# Mixed lineage kinase domain-like protein (MLKL) in Homo sapiens (entries 1 to 177 of 354)

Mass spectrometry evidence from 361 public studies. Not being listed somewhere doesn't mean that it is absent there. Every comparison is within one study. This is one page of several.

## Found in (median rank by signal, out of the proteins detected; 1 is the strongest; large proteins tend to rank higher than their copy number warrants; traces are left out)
• pancreatic stroma  #230 of 5300 (1 study)
• exocrine pancreas parenchyma  #460 of 5900 (1 study)
• vertebra bone marrow  #790 of 5400 (1 study)
• pelvis bone marrow  #960 of 5500 (1 study)
• pelvis  #960 of 5400 (1 study)
• MDA-MB-231-LM2 cells  #1000 of 5600 (1 study)
• skull  #1000 of 5100 (1 study)
• PSN1 cells  #1400 of 8900 (1 study)
• blood platelets  #1000 of 4100 (1 study)
• endothelial colony forming cells  #1400 of 8300 (1 study)
• cultured breast cell line  #1300 of 6900 (1 study)
• vertebra  #1200 of 5700 (1 study)
• lung microvascular endothelial cells  #1100 of 4600 (1 study)
• giant cell tumor of bone cells  #1500 of 7000 (1 study)
• MKN45 cells  #950 of 2400 (1 study)
• MCF10A cells  #1700 of 7300 (4 studies, 730 to 3200)
• Kasumi-1 cells  #1400 of 5000 (2 studies, 850 to 2000)
• TEX cells  #1700 of 6800 (1 study)
• KM12SM cells  #1700 of 6700 (1 study)
• bone marrow mesenchymal stem cells  #1800 of 7100 (1 study)
• low-density neutrophils  #1200 of 3200 (1 study)
• LM2 cells  #1900 of 7400 (1 study)
• cultured cancer cells  #2000 of 8300 (1 study)
• U937 cells  #1700 of 5800 (5 studies, 1500 to 2000)
• SNU-C5 cells (Homo sapiens with Escherichia coli)  #2100 of 9100 (1 study)
• Hs 766T cells  #1000 of 2100 (1 study)
• KM12L4a cells  #1700 of 5600 (1 study)
• lymphoma cell lines  #2200 of 9100 (1 study)
• neutrophils  #1300 of 3100 (4 studies, 1000 to 1700)
• SNU-C5 cells  #2200 of 8000 (1 study)
• T2 cells  #1700 of 4700 (1 study)
• dermal lymphatic endothelial cells  #1700 of 4600 (1 study)
• PL-21 cells  #1900 of 5700 (1 study)
• hepatic stellate cells  #2000 of 6400 (1 study)
• skull bone marrow  #1700 of 4300 (1 study)
• intermediate monocytes  #1600 of 4100 (1 study)
• KM12C cells  #2100 of 6800 (1 study)
• bone marrow plasma cells  #2000 of 5900 (1 study)
• CFPAC-1 cells  #1200 of 2100 (1 study)
• OE33 cells  #1800 of 4600 (2 studies, 1700 to 1800)
• liver sinusoidal endothelial cells  #2200 of 6800 (1 study)
• PC-3 cells  #2300 of 7500 (5 studies, 1800 to 5600)
• LM3 cells  #2000 of 5300 (1 study)
• blood neutrophils  #1700 of 4000 (6 studies, 1400 to 2500)
• RKO cells  #2000 of 5200 (7 studies, 1800 to 2600)
• SKM-1 cells  #2100 of 6000 (1 study)
• A375 cells  #2100 of 6100 (7 studies, 1200 to 3300)
• SiHa cells (Homo sapiens with Human papillomavirus type 16)  #1700 of 3900 (1 study)
• JHOC-5 cells  #2300 of 6900 (2 studies, 1800 to 2800)
• 1321N1 cells  #2900 of 11000 (1 study)
• OECM-1 cells  #2300 of 6700 (1 study)
• A549 cells (Homo sapiens with Simian adenovirus Y25 with Severe acute respiratory syndrome coronavirus 2)  #2300 of 6400 (1 study)
• microglia  #2400 of 7200 (1 study)
• NCI-H2030 cells  #2000 of 5000 (1 study)
• peripheral blood mononuclear cells  #2300 of 6300 (3 studies, 1500 to 2600)
• LS180 cells  #3000 of 11000 (1 study)
• SK-BR-3 cells  #2200 of 5600 (1 study)
• RPMI-8226 cells  #2300 of 6200 (2 studies, 2200 to 2300)
• HUVEC-CS cells  #2200 of 5900 (1 study)
• osteoblasts  #2500 of 7100 (1 study)
• SW620 cells  #2400 of 6700 (4 studies, 2100 to 3100)
• U1 cells (Homo sapiens with Human immunodeficiency virus 1)  #2400 of 6400 (1 study)
• MOLM-13 cells  #2300 of 5800 (3 studies, 2200 to 3300)
• A549-hACE2 cells  #2500 of 6700 (1 study)
• HaCaT cells  #2800 of 8400 (3 studies, 2400 to 3400)
• HPNE cells  #2200 of 4900 (1 study)
• umbilical vein endothelial cells  #2400 of 5900 (3 studies, 1800 to 2600)
• renal proximal tubular epithelial cells (Homo sapiens with BK polyomavirus)  #2700 of 7500 (1 study)
• A549-hACE2 cells (Homo sapiens with Severe acute respiratory syndrome coronavirus 2)  #2500 of 6700 (1 study)
• HaCaT cells (Homo sapiens with Human alphaherpesvirus 1)  #2400 of 5800 (1 study)
• tumor pericytes  #2300 of 5600 (1 study)
• monocytes  #1700 of 2900 (4 studies, 1500 to 2200)
• Calu-3 cells (Homo sapiens with Severe acute respiratory syndrome coronavirus 2)  #2700 of 7400 (4 studies, 2300 to 3900)
• AML cells  #2400 of 6000 (3 studies, 1700 to 4100)
• articular chondrocytes  #2700 of 7200 (1 study)
• HT-29 cells  #2800 of 8000 (4 studies, 2400 to 3300)
• dermal microvascular endothelial cells  #2600 of 6700 (2 studies, 2400 to 2800)
• cancer cell lines  #2600 of 6600 (1 study)
• iPSC-derived microglia  #2600 of 6500 (3 studies, 1800 to 4600)
• monocytes (Homo sapiens with Zika virus)  #1700 of 2800 (1 study)
• ECRF24 cells  #1900 of 3300 (1 study)
• A375R cells  #2500 of 5600 (1 study)
• urothelial cells (Homo sapiens with BK polyomavirus)  #2900 of 7500 (1 study)
• HL-60 cells  #2500 of 5700 (3 studies, 2400 to 3500)
• KM12 cells  #2500 of 5500 (2 studies, 1800 to 3200)
• KG-1 cells  #2600 of 6000 (1 study)
• HT-1080 cells  #2400 of 5000 (5 studies, 2200 to 3100)
• soleus muscle  #2600 of 5800 (1 study)
• KGN cells  #2200 of 4100 (1 study)
• HMy2.C1R cells  #3000 of 7700 (1 study)
• Ramos cells  #2800 of 6800 (1 study)
• osteosarcoma cells  #2900 of 7100 (1 study)
• renal proximal tubular epithelial cells  #3000 of 7500 (1 study)
• SW1463 cells  #3200 of 8600 (1 study)
• K029A cells  #2800 of 6300 (1 study)
• BT-20 cells  #3100 of 8100 (1 study)
• liver  #2500 of 5000 (4 studies, 880 to 5200)
• A431 cells  #2800 of 6200 (2 studies, 2600 to 2900)
• AsPC-1 cells  #2600 of 5300 (2 studies, 1800 to 3300)
• CD4+ T cells  #3100 of 7700 (3 studies, 1800 to 3200)
• CaOV3 cells  #2500 of 5000 (1 study)
• HPAF-II cells  #2100 of 3400 (2 studies, 1100 to 3000)
• OCI-AML5 cells  #2700 of 5900 (1 study)
• HEL92.1.7 cells  #2700 of 5800 (1 study)
• CD8+ T cells  #1800 of 2600 (1 study)
• NB4 cells  #2500 of 4900 (2 studies, 2100 to 3000)
• urothelial cells  #3100 of 7500 (1 study)
• pancreatic tumor  #3300 of 8200 (2 studies, 2800 to 3800)
• platelets  #2100 of 3500 (4 studies, 1800 to 2400)
• Caki-2 cells  #2100 of 3300 (1 study)
• MCF-7 cells  #3000 of 6900 (13 studies, middle half 2600 to 4200)
• brain endothelial cells  #3400 of 8500 (1 study)
• T24 cells  #3200 of 7700 (2 studies, 2600 to 3800)
• EA.hy926 cells  #3200 of 7900 (2 studies, 3200 to 3300)
• luminal progenitor cells  #2800 of 5800 (1 study)
• colon  #2400 of 4400 (3 studies, 1600 to 4500)
• germinal vesicle oocytes  #2900 of 6000 (1 study)
• placenta barrier model  #3100 of 7000 (1 study)
• Jurkat cells  #3200 of 7500 (7 studies, 3000 to 4200)
• kidney endothelial cells  #3400 of 8500 (1 study)
• A549 cells  #3200 of 7200 (17 studies, middle half 2600 to 3800)
• PLB-985 cells  #2900 of 5900 (1 study)
• lung endothelial cells  #3500 of 8500 (1 study)
• NCI-H838 cells  #2100 of 3100 (1 study)
• pleura  #2800 of 5500 (1 study)
• HCCLM3 cells  #2900 of 5800 (1 study)
• lung  #3800 of 9800 (2 studies, 3700 to 3800)
• OCI-AML2 cells  #2800 of 5200 (2 studies, 2700 to 2800)
• BxPC-3 cells  #2200 of 3400 (1 study)
• Mono-Mac-6 cells  #3000 of 6000 (1 study)
• brain microvascular endothelial cells  #2700 of 4900 (5 studies, 2200 to 3200)
• cholangiocytes  #3300 of 7500 (1 study)
• THP-1 macrophages (Homo sapiens with Vaccinia virus)  #3300 of 7200 (1 study)
• CD34+ hematopoietic stem/progenitor cells  #3200 of 7000 (1 study)
• HFFF2 cells  #3200 of 6700 (1 study)
• leukemic stem/progenitor cells  #3400 of 7800 (1 study)
• ACHN cells  #2300 of 3400 (1 study)
• OCI-AML3 cells  #3000 of 6000 (1 study)
• HEL cells  #2900 of 5500 (1 study)
• T cells  #2800 of 5100 (3 studies, 1900 to 3600)
• monocyte-derived macrophages  #3000 of 5700 (4 studies, 2200 to 3400)
• 2-cell embryo  #3100 of 6100 (1 study)
• N/TERT keratinocytes  #2700 of 4700 (1 study)
• keratinocytes  #2500 of 4100 (2 studies, 2200 to 2800)
• fibroblasts  #3000 of 6000 (2 studies, 2200 to 3900)
• SKOV3-IP1 cells  #3100 of 6300 (1 study)
• endothelial cells  #2600 of 4300 (1 study)
• SIG-M5 cells  #3000 of 5800 (1 study)
• SK-MEL-147 cells  #3500 of 8000 (1 study)
• MDA-MB-231 cells  #3100 of 6200 (17 studies, middle half 2400 to 3600)
• memory T cells  #2900 of 5500 (1 study)
• LS1034 cells  #3500 of 7900 (1 study)
• SW1990 cells  #3300 of 7000 (1 study)
• NCI-H1568 cells  #3400 of 7200 (1 study)
• A-498 cells  #2300 of 3300 (1 study)
• A549-ACE2 cells (Homo sapiens with Severe acute respiratory syndrome coronavirus 2)  #3100 of 6000 (2 studies, 2500 to 3700)
• breast tumor  #2600 of 4100 (1 study)
• ML-2 cells  #3100 of 5800 (1 study)
• LPS141 cells  #3700 of 8200 (1 study)
• A549-ACE2 cells  #3100 of 6000 (2 studies, 2700 to 3600)
• A549 cells (Homo sapiens with Influenza A virus)  #3400 of 7100 (4 studies, 2200 to 3700)
• THP-1 cells (Homo sapiens with Semliki Forest virus)  #2900 of 4900 (1 study)
• Caco-2 cells  #3400 of 7100 (2 studies, 2100 to 4800)
• patient-derived tumoroids  #3300 of 6600 (1 study)
• urinary bladder  #2800 of 4600 (1 study)
• melanoma  #3500 of 7400 (2 studies, 2400 to 4700)
• NALM-6 cells  #3700 of 8100 (1 study)
• ovarian clear cell carcinoma cells  #3200 of 6100 (1 study)
• T47D cells  #3300 of 6200 (2 studies, 2600 to 4100)
• HUVEC  #3600 of 7500 (4 studies, 2300 to 4300)
• KBM-7 cells  #3700 of 7500 (1 study)
• WM239A cells  #3600 of 7200 (1 study)
• cancer-associated fibroblasts  #3500 of 6700 (2 studies, 2900 to 4100)
• SW480 cells  #3800 of 8200 (4 studies, 3200 to 5100)
• THP-1 macrophages  #3200 of 5500 (3 studies, 2800 to 3300)
• Calu-3 cells  #3700 of 7400 (2 studies, 2900 to 4500)
• hTERT RPE-1 cells  #3800 of 7800 (2 studies, 2000 to 5500)